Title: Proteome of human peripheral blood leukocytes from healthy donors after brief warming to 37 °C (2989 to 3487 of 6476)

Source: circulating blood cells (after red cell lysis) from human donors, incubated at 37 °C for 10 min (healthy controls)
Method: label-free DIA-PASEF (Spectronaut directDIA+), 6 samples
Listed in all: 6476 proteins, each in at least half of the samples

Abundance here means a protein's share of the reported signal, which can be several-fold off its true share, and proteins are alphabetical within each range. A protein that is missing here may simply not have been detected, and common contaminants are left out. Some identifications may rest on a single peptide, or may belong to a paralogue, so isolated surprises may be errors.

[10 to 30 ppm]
gene	name
A1BG	Alpha-1B-glycoprotein
AACS	Acetoacetyl-CoA synthetase
ABCF3	ATP-binding cassette sub-family F member 3
ABHD16A	Phosphatidylserine lipase ABHD16A
ABHD17A	Alpha/beta hydrolase domain-containing protein 17A
ACOT1	Acyl-coenzyme A thioesterase 1
ACP3	Prostatic acid phosphatase
ACSF3	Malonate--CoA ligase ACSF3, mitochondrial
ACTMAP	Actin maturation protease
ACTN2	Alpha-actinin-2
ACTR1B	Beta-centractin
ADO	2-aminoethanethiol dioxygenase
AGTPBP1	Cytosolic carboxypeptidase 1
AHSG	Alpha-2-HS-glycoprotein
AHSP	Alpha-hemoglobin-stabilizing protein
AIG1	Androgen-induced gene 1 protein
AKAP9	A-kinase anchor protein 9
AKT2	RAC-beta serine/threonine-protein kinase
ALDH5A1	Succinate-semialdehyde dehydrogenase, mitochondrial
ALG5	Dolichyl-phosphate beta-glucosyltransferase
ALPL	Alkaline phosphatase, tissue-nonspecific isozyme
ANKRD13D	Ankyrin repeat domain-containing protein 13D
AP3M2	AP-3 complex subunit mu-2
AP3S1	AP-3 complex subunit sigma-1
AP4S1	AP-4 complex subunit sigma-1
APLP2	Amyloid beta precursor like protein 2
APOD	Apolipoprotein D
AQR	RNA helicase aquarius
ARB2A	Cotranscriptional regulator ARB2A
ARFGAP2	ADP-ribosylation factor GTPase-activating protein 2
ARFIP1	Arfaptin-1
ARHGAP26	Rho GTPase-activating protein 26
ARID1A	AT-rich interactive domain-containing protein 1A
ARIH1	E3 ubiquitin-protein ligase ARIH1
ARL2	ADP-ribosylation factor-like protein 2
ARMH3	Armadillo-like helical domain-containing protein 3
ARRDC1	Arrestin domain-containing protein 1
ASCC2	Activating signal cointegrator 1 complex subunit 2
ASCC3	Activating signal cointegrator 1 complex subunit 3
ASPH	Aspartyl/asparaginyl beta-hydroxylase
ATP6V1F	V-type proton ATPase subunit F
ATP6V1H	V-type proton ATPase subunit H
AUP1	Lipid droplet-regulating VLDL assembly factor AUP1
B4GALT1	Beta-1,4-galactosyltransferase 1
BANK1	B-cell scaffold protein with ankyrin repeats
BCAS3	BCAS3 microtubule associated cell migration factor
BCKDHA	2-oxoisovalerate dehydrogenase subunit alpha, mitochondrial
BCKDHB	2-oxoisovalerate dehydrogenase subunit beta, mitochondrial
BCL2L15	Bcl-2-like protein 15
BIN1	Myc box-dependent-interacting protein 1
BMX	Cytoplasmic tyrosine-protein kinase BMX
BNIP1	Vesicle transport protein SEC20
BNIP2	BCL2/adenovirus E1B 19 kDa protein-interacting protein 2
BRAF	Serine/threonine-protein kinase B-raf
BRCC3	Lys-63-specific deubiquitinase BRCC36
BRI3BP	BRI3-binding protein
BSCL2	Seipin
BST2	Bone marrow stromal antigen 2
BTD	Biotinidase
CAMSAP2	Calmodulin-regulated spectrin-associated protein 2
CANT1	Soluble calcium-activated nucleotidase 1
CARD8	Caspase recruitment domain-containing protein 8
CARD9	Caspase recruitment domain-containing protein 9
CARMIL2	Capping protein, Arp2/3 and myosin-I linker protein 2
CBFB	Core-binding factor subunit beta
CC2D1B	Coiled-coil and C2 domain-containing protein 1B
CCDC124	Coiled-coil domain-containing protein 124
CCDC47	PAT complex subunit CCDC47
CCM2	Cerebral cavernous malformations 2 protein
CD151	CD151 antigen
CD200R1	Cell surface glycoprotein CD200 receptor 1
CD2BP2	CD2 antigen cytoplasmic tail-binding protein 2
CD302	CD302 antigen
CD38	ADP-ribosyl cyclase/cyclic ADP-ribose hydrolase 1
CD3E	T-cell surface glycoprotein CD3 epsilon chain
CD3G	T-cell surface glycoprotein CD3 gamma chain
CD81	CD81 antigen
CD84	SLAM family member 5
CDIPT	CDP-diacylglycerol--inositol 3-phosphatidyltransferase
CDK5	Cyclin-dependent kinase 5
CDV3	CDV3 homolog
CEACAM6	Cell adhesion molecule CEACAM6
CERS2	Ceramide synthase 2
CHERP	Calcium homeostasis endoplasmic reticulum protein
CHMP7	Charged multivesicular body protein 7
CISD1	CDGSH iron-sulfur domain-containing protein 1
CISD2	CDGSH iron-sulfur domain-containing protein 2
CLCC1	Chloride channel CLIC-like protein 1
CLEC4E	C-type lectin domain family 4 member E
CLIC2	Chloride intracellular channel protein 2
CLPP	ATP-dependent Clp protease proteolytic subunit, mitochondrial
CNOT6L	CCR4-NOT transcription complex subunit 6-like
CNOT9	CCR4-NOT transcription complex subunit 9
COA3	Cytochrome c oxidase assembly factor 3 homolog, mitochondrial
CRACR2A	EF-hand calcium-binding domain-containing protein 4B
CRAT	Carnitine O-acetyltransferase
CRELD2	Protein disulfide isomerase CRELD2
CRYL1	Lambda-crystallin homolog
CSF2RA	Granulocyte-macrophage colony-stimulating factor receptor subunit alpha
CSNK1A1	Casein kinase I isoform alpha
CSNK2A2	Casein kinase II subunit alpha'
CST3	Cystatin-C
CSTF3	Cleavage stimulation factor subunit 3
CTBP2	C-terminal-binding protein 2
CTPS2	CTP synthase 2
CTTN	Src substrate cortactin
CUL4A	Cullin-4A
CXCR2	C-X-C chemokine receptor type 2
CYB5A	Cytochrome b5
CYTH4	Cytohesin-4
CYTIP	Cytohesin-interacting protein
DAP	Death-associated protein 1
DCAF7	DDB1- and CUL4-associated factor 7
DDX18	ATP-dependent RNA helicase DDX18
DENND10	DENN domain-containing protein 10
DENND3	DENN domain-containing protein 3
DENND4B	DENN domain-containing protein 4B
DGLUCY	D-glutamate cyclase, mitochondrial
DHX30	ATP-dependent RNA helicase DHX30
DIP2A	Disco-interacting protein 2 homolog A
DIS3	Exosome complex exonuclease RRP44
DNAJC19	Mitochondrial import inner membrane translocase subunit TIM14
DNAJC3	DnaJ homolog subfamily C member 3
DNAJC7	DnaJ homolog subfamily C member 7
DNASE1L1	Deoxyribonuclease-1-like 1
DNPH1	5-hydroxymethyl-dUMP N-hydrolase
DOP1B	Protein DOP1B
DPY19L1	Dpy-19 like C-mannosyltransferase 1
DUSP22	Dual specificity protein phosphatase 22
DYNC1LI2	Cytoplasmic dynein 1 light intermediate chain 2
ECE1	Endothelin-converting enzyme 1
EED	Polycomb protein EED
EFR3A	Protein EFR3 homolog A
EIF4E	Eukaryotic translation initiation factor 4E
EIF4G3	Eukaryotic translation initiation factor 4 gamma 3
ELOVL5	Very long chain fatty acid elongase 5
ELP1	Elongator complex protein 1
ELP3	Elongator complex protein 3
EMG1	Ribosomal RNA small subunit methyltransferase NEP1
EPN1	Epsin-1
ERI3	ERI1 exoribonuclease 3
EVI2B	Protein EVI2B
EXOC6	Exocyst complex component 6
EXOC8	Exocyst complex component 8
EXOSC8	Exosome complex component RRP43
EXOSC9	Exosome complex component RRP45
FAM136A	Protein FAM136A
FAM162A	Protein FAM162A
FAM3C	Protein FAM3C
FBXO22	F-box only protein 22
FBXO3	F-box only protein 3
FBXO45	F-box/SPRY domain-containing protein 1
FGD4	FYVE, RhoGEF and PH domain-containing protein 4
FGFR1OP2	FGFR1 oncogene partner 2
FHIP1B	FHF complex subunit HOOK-interacting protein 1B
FLYWCH2	FLYWCH family member 2
FMNL2	Formin-like protein 2
FN3KRP	Ketosamine-3-kinase
FPGT	Fucose-1-phosphate guanylyltransferase
FTO	Alpha-ketoglutarate-dependent dioxygenase FTO
FUCA2	Plasma alpha-L-fucosidase
FXR1	RNA-binding protein FXR1
GALNT2	Polypeptide N-acetylgalactosaminyltransferase 2
GBP5	Guanylate-binding protein 5
GCC1	GRIP and coiled-coil domain-containing protein 1
GCSH	Glycine cleavage system H protein, mitochondrial
GDPGP1	GDP-D-glucose phosphorylase 1
GFOD1	Glucose-fructose oxidoreductase domain-containing protein 1
GFPT1	Glutamine--fructose-6-phosphate aminotransferase [isomerizing] 1
GHDC	GH3 domain-containing protein
GIMAP5	GTPase IMAP family member 5
GLS	Glutaminase kidney isoform, mitochondrial
GMFB	Glia maturation factor beta
GNG10	Guanine nucleotide-binding protein G(I)/G(S)/G(O) subunit gamma-10
GNL1	Guanine nucleotide-binding protein-like 1
GNPAT	Dihydroxyacetone phosphate acyltransferase
GOLGA2	Golgin subfamily A member 2
GOLGB1	Golgin subfamily B member 1
GOLPH3	Golgi phosphoprotein 3
GPAA1	GPI-anchor transamidase component GPAA1
GPSM3	G-protein-signaling modulator 3
GRAMD4	GRAM domain-containing protein 4
GRPEL1	GrpE protein homolog 1, mitochondrial
GSKIP	GSK3B-interacting protein
GSTT1	Glutathione S-transferase theta-1
GTF3C5	General transcription factor 3C polypeptide 5
GUCY1B1	Guanylate cyclase soluble subunit beta-1
H0YIV9	Glutamyl-tRNA(Gln) amidotransferase subunit C, mitochondrial
HAAO	3-hydroxyanthranilate 3,4-dioxygenase
HDAC6	Protein deacetylase HDAC6
HDDC2	5'-deoxynucleotidase HDDC2
HDHD3	Haloacid dehalogenase-like hydrolase domain-containing protein 3
HLA-DPB1	HLA class II histocompatibility antigen, DP beta 1 chain
HLA-E	HLA class I histocompatibility antigen, alpha chain E
HLA-F	HLA class I histocompatibility antigen, alpha chain F
HMOX1	Heme oxygenase 1
HSBP1	Heat shock factor-binding protein 1
HSPBP1	Hsp70-binding protein 1
ICAM1	Intercellular adhesion molecule 1
IGHV1-69D/IGHV1-3/IGHV1-69/…	Immunoglobulin heavy variable 1-69D
IGHV3-7	Immunoglobulin heavy variable 3-7
IGKV2-28/IGKV2D-29/IGKV2D-30/…	Immunoglobulin kappa variable 2-28
IL17RA	Interleukin-17 receptor A
ILKAP	Integrin-linked kinase-associated serine/threonine phosphatase 2C
INF2	Inverted formin-2
INPP4A	Inositol polyphosphate-4-phosphatase type I A
INPP5A	Inositol polyphosphate-5-phosphatase A
INPP5B	Type II inositol 1,4,5-trisphosphate 5-phosphatase
INTS13	Integrator complex subunit 13
IQSEC1	IQ motif and SEC7 domain-containing protein 1
IRAK3	Interleukin-1 receptor-associated kinase 3
ISCA2	Iron-sulfur cluster assembly 2 homolog, mitochondrial
ITCH	E3 ubiquitin-protein ligase Itchy homolog
ITM2B	Integral membrane protein 2B
ITPA	Inosine triphosphate pyrophosphatase
IVNS1ABP	Influenza virus NS1A-binding protein
JAGN1	Protein jagunal homolog 1
JAK1	Tyrosine-protein kinase JAK1
JAML	Junctional adhesion molecule-like
KCNF1	Voltage-gated potassium channel regulatory subunit KCNF1
KDM2A	Lysine-specific demethylase 2A
KIAA2013	Uncharacterized protein KIAA2013
KLHL22	Kelch-like protein 22
KRR1	KRR1 small subunit processome component homolog
LACTB2	Endoribonuclease LACTB2
LANCL2	LanC-like protein 2
LCLAT1	Lysocardiolipin acyltransferase 1
LDLRAP1	Low density lipoprotein receptor adapter protein 1
LENG1	Leukocyte receptor cluster member 1
LGALS3BP	Galectin-3-binding protein
LILRA5	Leukocyte immunoglobulin-like receptor subfamily A member 5
LIMD1	LIM domain-containing protein 1
LMAN2L	VIP36-like protein
LPL	Lipoprotein lipase
LRCH1	Leucine-rich repeat and calponin homology domain-containing protein 1
LRRC20	Leucine-rich repeat-containing protein 20
LRSAM1	E3 ubiquitin-protein ligase LRSAM1
LRWD1	Leucine-rich repeat and WD repeat-containing protein 1
LSM12	Protein LSM12
LSM14A	Protein LSM14 homolog A
LY75	Lymphocyte antigen 75
LYAR	Cell growth-regulating nucleolar protein
LZTFL1	Leucine zipper transcription factor-like protein 1
MAN2A1	Alpha-mannosidase 2
MAN2C1	Alpha-mannosidase 2C1
MAP2K4	Dual specificity mitogen-activated protein kinase kinase 4
MAP4K1	Mitogen-activated protein kinase kinase kinase kinase
MAPK8	Mitogen-activated protein kinase 8
MAST3	Microtubule-associated serine/threonine-protein kinase 3
MBOAT7	Membrane-bound acylglycerophosphatidylinositol O-acyltransferase MBOAT7
MCCC2	Methylcrotonoyl-CoA carboxylase beta chain, mitochondrial
MCEE	Methylmalonyl-CoA epimerase, mitochondrial
MCTP2	Multiple C2 and transmembrane domain-containing protein 2
MEAF6	Chromatin modification-related protein MEAF6
MED15	Mediator of RNA polymerase II transcription subunit 15
METTL26	Methyltransferase-like 26
METTL3	N(6)-adenosine-methyltransferase catalytic subunit METTL3
METTL9	Protein-L-histidine N-pros-methyltransferase
MFN2	Mitofusin-2
MGAT1	Alpha-1,3-mannosyl-glycoprotein 2-beta-N-acetylglucosaminyltransferase
MIOS	GATOR2 complex protein MIOS
MPEG1	Macrophage-expressed gene 1 protein
MRPL1	Large ribosomal subunit protein uL1m
MRPL18	Large ribosomal subunit protein uL18m
MRPL45	Large ribosomal subunit protein mL45
MRPS23	Small ribosomal subunit protein mS23
MRTFA	Myocardin related transcription factor A
MSRA	Mitochondrial peptide methionine sulfoxide reductase
MT-CO2	Cytochrome c oxidase subunit 2
MT-ND2	NADH-ubiquinone oxidoreductase chain 2
MT2A/MT1E/MT1G/…	Metallothionein-2
MTREX	Exosome RNA helicase MTR4
MTURN	Maturin
MTX2	Metaxin-2
MVD	Diphosphomevalonate decarboxylase
MX2	Interferon-induced GTP-binding protein Mx2
MYCBP2	E3 ubiquitin-protein ligase MYCBP2
MYL6B	Myosin light chain 6B
MZB1	Marginal zone B- and B1-cell-specific protein
NAA25	N-alpha-acetyltransferase 25, NatB auxiliary subunit
NARS2	Asparaginyl-tRNA synthetase
NCEH1	Neutral cholesterol ester hydrolase 1
NDE1	Nuclear distribution protein nudE homolog 1
NDUFA11	NADH dehydrogenase [ubiquinone] 1 alpha subcomplex subunit 11
NDUFB5	NADH dehydrogenase [ubiquinone] 1 beta subcomplex subunit 5, mitochondrial
NDUFS8	NADH dehydrogenase [ubiquinone] iron-sulfur protein 8, mitochondrial
NEDD9	Enhancer of filamentation 1
NEK7	Serine/threonine-protein kinase Nek7
NFE2	Transcription factor NF-E2 45 kDa subunit
NFKB2	Nuclear factor NF-kappa-B p100 subunit
NFU1	NFU1 iron-sulfur cluster scaffold homolog, mitochondrial
NFYB	Nuclear transcription factor Y subunit beta
NHSL2	NHS-like protein 2
NID2	Nidogen-2
NIPBL	Nipped-B-like protein
NMNAT1	Nicotinamide/nicotinic acid mononucleotide adenylyltransferase 1
NOLC1	Nucleolar and coiled-body phosphoprotein 1
NOP2	28S rRNA (cytosine(4447)-C(5))-methyltransferase
NSDHL	Sterol-4-alpha-carboxylate 3-dehydrogenase, decarboxylating
NUDT16L1	Tudor-interacting repair regulator protein
NUDT4	Diphosphoinositol polyphosphate phosphohydrolase 2
OPHN1	Oligophrenin-1
OTULIN	Ubiquitin thioesterase otulin
P2RX4	P2X purinoceptor 4
P4HA1	Prolyl 4-hydroxylase subunit alpha-1
PABPC4	Polyadenylate-binding protein 4
PAF1	RNA polymerase II-associated factor 1 homolog
PAPSS2	Bifunctional 3'-phosphoadenosine 5'-phosphosulfate synthase 2
PDE3A	cGMP-inhibited 3',5'-cyclic phosphodiesterase 3A
PDK3	[Pyruvate dehydrogenase (acetyl-transferring)] kinase isozyme 3, mitochondrial
PDLIM2	PDZ and LIM domain protein 2
PELO	Protein pelota homolog
PGAM5	Serine/threonine-protein phosphatase PGAM5, mitochondrial
PHF3	PHD finger protein 3
PHF5A	PHD finger-like domain-containing protein 5A
PHKB	Phosphorylase b kinase regulatory subunit beta
PHOSPHO1	Phosphoethanolamine/phosphocholine phosphatase
PICK1	PRKCA-binding protein
PIGT	GPI-anchor transamidase component PIGT
PIK3C3	Phosphatidylinositol 3-kinase catalytic subunit type 3
PIN1	Peptidyl-prolyl cis-trans isomerase NIMA-interacting 1
PIP4P1	Type 1 phosphatidylinositol 4,5-bisphosphate 4-phosphatase
PLD4	5'-3' exonuclease PLD4
PLXDC2	Plexin domain-containing protein 2
PNPO	Pyridoxine-5'-phosphate oxidase
POLB	DNA polymerase beta
POLE3	DNA polymerase epsilon subunit 3
POLR2B	DNA-directed RNA polymerase II subunit RPB2
POLR2C	DNA-directed RNA polymerase II subunit RPB3
PPM1H	Protein phosphatase 1H
PPP1R3D	Protein phosphatase 1 regulatory subunit 3D
PPP2R5C	Serine/threonine-protein phosphatase 2A 56 kDa regulatory subunit gamma isoform
PPP2R5E	Serine/threonine-protein phosphatase 2A 56 kDa regulatory subunit epsilon isoform
PPP4R2	Serine/threonine-protein phosphatase 4 regulatory subunit 2
PPP4R3A	Serine/threonine-protein phosphatase 4 regulatory subunit 3A
PRKRA	Interferon-inducible double-stranded RNA-dependent protein kinase activator A
PRMT2	Protein arginine N-methyltransferase 2
PSEN2	Presenilin
PTEN	Phosphatidylinositol 3,4,5-trisphosphate 3-phosphatase and dual-specificity protein phosphatase PTEN
PUS1	Pseudouridylate synthase 1 homolog
PUS7	Pseudouridylate synthase 7 homolog
PXK	PX domain-containing protein kinase-like protein
RAB13	Ras-related protein Rab-13
RAB1A	Ras-related protein Rab-1A
RAB7B	Ras-related protein Rab-7b
RABAC1	Prenylated Rab acceptor protein 1
RABEPK	Rab9 effector protein with kelch motifs
RABGAP1	Rab GTPase-activating protein 1
RAPGEF1	Rap guanine nucleotide exchange factor 1
RASA2	Ras GTPase-activating protein 2
RBBP5	Retinoblastoma-binding protein 5
RBKS	Ribokinase
RFC4	Replication factor C subunit 4
RFC5	Replication factor C subunit 5
RFX1	MHC class II regulatory factor RFX1
RGCC	Regulator of cell cycle RGCC
RIC8A	Chaperone Ric-8A
RILPL2	RILP-like protein 2
RNASEH2B	Ribonuclease H2 subunit B
RNF126	E3 ubiquitin-protein ligase RNF126
RNF13	E3 ubiquitin-protein ligase RNF13
RNF20	E3 ubiquitin-protein ligase BRE1A
RNF34	E3 ubiquitin-protein ligase RNF34
RPL23	Large ribosomal subunit protein uL14
RPL8	Large ribosomal subunit protein uL2
RPS27L	Ribosomal protein eS27-like
RRAS	Ras-related protein R-Ras
RRP12	RRP12-like protein
RRP9	U3 small nucleolar RNA-interacting protein 2
RWDD4	RWD domain-containing protein 4
SAFB2	Scaffold attachment factor B2
SAMD9	Sterile alpha motif domain-containing protein 9
SCAMP1	Secretory carrier-associated membrane protein 1
SCAMP4	Secretory carrier-associated membrane protein 4
SCRN2	Secernin-2
SEC24D	Protein transport protein Sec24D
SELENOH	Selenoprotein H
SEPSECS	O-phosphoseryl-tRNA(Sec) selenium transferase
SERINC1	Serine incorporator 1
SETD3	Actin-histidine N-methyltransferase
SF3B6	Splicing factor 3B subunit 6
SIGLEC9	Sialic acid-binding Ig-like lectin 9
SIGMAR1	Sigma non-opioid intracellular receptor 1
SIKE1	Suppressor of IKBKE 1
SLC15A3	Solute carrier family 15 member 3
SLC3A2	Amino acid transporter heavy chain SLC3A2
SLC4A1AP	Kanadaptin
SLIRP	SRA stem-loop-interacting RNA-binding protein, mitochondrial
SLPI	Antileukoproteinase
SLTM	SAFB-like transcription modulator
SMAP1	Stromal membrane-associated protein 1
SMIM24	Small integral membrane protein 24
SMNDC1	Survival of motor neuron-related-splicing factor 30
SNX20	Sorting nexin-20
SNX9	Sorting nexin-9
SOS1	Son of sevenless homolog 1
SOS2	Son of sevenless homolog 2
SPART	Spartin
SPAST	Spastin
SPI1	Transcription factor PU.1
SPPL2A	Signal peptide peptidase-like 2A
SRF	Serum response factor
STAM2	Signal transducing adapter molecule 2
STK38L	Serine/threonine-protein kinase 38-like
STK39	STE20/SPS1-related proline-alanine-rich protein kinase
STX5	Syntaxin-5
STX8	Syntaxin-8
SUMF2	Inactive C-alpha-formylglycine-generating enzyme 2
SUSD3	Sushi domain-containing protein 3
SYMPK	Symplekin
SYNE3	Nesprin-3
TANK	TRAF family member-associated NF-kappa-B activator
TAOK1	Serine/threonine-protein kinase TAO1
TBC1D23	TBC1 domain family member 23
TCF7	Transcription factor 7
TDP1	Tyrosyl-DNA phosphodiesterase 1
TECPR2	Tectonin beta-propeller repeat-containing protein 2
TGM2	Protein-glutamine gamma-glutamyltransferase 2
THEM4	Acyl-coenzyme A thioesterase THEM4
THEM6	Protein THEM6
THOC1	THO complex subunit 1
THOC3	THO complex subunit 3
THOC5	THO complex subunit 5
THOC6	THO complex subunit 6
TM6SF1	Transmembrane 6 superfamily member 1
TMC6	Transmembrane channel-like protein 6
TMCC3	Transmembrane and coiled-coil domain protein 3
TMEM106B	Transmembrane protein 106B
TMEM40	Transmembrane protein 40
TMUB1	Transmembrane and ubiquitin-like domain-containing protein 1
TMUB2	Transmembrane and ubiquitin-like domain-containing protein 2
TNFRSF10C	Tumor necrosis factor receptor superfamily member 10C
TNIP1	TNFAIP3-interacting protein 1
TPMT	Thiopurine S-methyltransferase
TRABD	TraB domain-containing protein
TRAPPC1	Trafficking protein particle complex subunit 1
TRAPPC4	Trafficking protein particle complex subunit 4
TRAPPC5	Trafficking protein particle complex subunit 5
TRAPPC6B	Trafficking protein particle complex subunit 6B
TRAPPC8	Trafficking protein particle complex subunit 8
TRBC2/TRBC1/TRB	T cell receptor beta constant 2
TREM1	Triggering receptor expressed on myeloid cells 1
TREML2	Trem-like transcript 2 protein
TRIM22	E3 ubiquitin-protein ligase TRIM22
TSPAN2	Tetraspanin-2
TSSC4	U5 small nuclear ribonucleoprotein TSSC4
TTC39C	Tetratricopeptide repeat protein 39C
TUBAL3	Tubulin alpha chain-like 3
TUBGCP2	Gamma-tubulin complex component 2
TXNIP	Thioredoxin-interacting protein
TXNRD2	Thioredoxin reductase 2, mitochondrial
UBA3	NEDD8-activating enzyme E1 catalytic subunit
UBAC1	Ubiquitin-associated domain-containing protein 1
UBE2O	(E3-independent) E2 ubiquitin-conjugating enzyme
UBE2Q1	Ubiquitin-conjugating enzyme E2 Q1
UBE2R2	Ubiquitin-conjugating enzyme E2 R2
UBE2Z	Ubiquitin-conjugating enzyme E2 Z
UBFD1	Ubiquitin domain-containing protein UBFD1
UBL5	Ubiquitin-like protein 5
UBQLN2	Ubiquilin-2
UBR1	E3 ubiquitin-protein ligase UBR1
UBR5	E3 ubiquitin-protein ligase UBR5
UBXN6	UBX domain-containing protein 6
UBXN7	UBX domain-containing protein 7
URM1	Ubiquitin-related modifier 1
USF1	Upstream stimulatory factor 1
USP39	Ubiquitin carboxyl-terminal hydrolase 39
VAMP3	Vesicle-associated membrane protein 3
VAV3	Guanine nucleotide exchange factor VAV3
VIPAS39	Spermatogenesis-defective protein 39 homolog
VKORC1L1	vitamin-K-epoxide reductase (warfarin-sensitive)
VMP1	Vacuole membrane protein 1
VPS33B	Vacuolar protein sorting-associated protein 33B
VPS39	Vam6/Vps39-like protein
VWA5A	von Willebrand factor A domain-containing protein 5A
WDFY4	WD repeat- and FYVE domain-containing protein 4
WDR13	WD repeat-containing protein 13
WDR18	WD repeat-containing protein 18
WDR33	pre-mRNA 3' end processing protein WDR33
WTAP	Pre-mRNA-splicing regulator WTAP
XPO6	Exportin-6
XRCC4	DNA repair protein XRCC4
YEATS4	YEATS domain-containing protein 4
YLPM1	YLP motif-containing protein 1
YME1L1	ATP-dependent zinc metalloprotease YME1L1
YTHDF3	YTH domain-containing family protein 3
YY1	Transcriptional repressor protein YY1
ZBTB8OS	Protein archease
ZC3H7A	Zinc finger CCCH domain-containing protein 7A
ZDHHC20	Palmitoyltransferase ZDHHC20
ZFR	Zinc finger RNA-binding protein
ZMAT2	Zinc finger matrin-type protein 2
ZMPSTE24	CAAX prenyl protease 1 homolog
ZNF185	Zinc finger protein 185
ZNF22	Zinc finger protein 22
ZNF512	Zinc finger protein 512
ZNF512B	Zinc finger protein 512B
ZNF706	Zinc finger protein 706
ZRANB2	Zinc finger Ran-binding domain-containing protein 2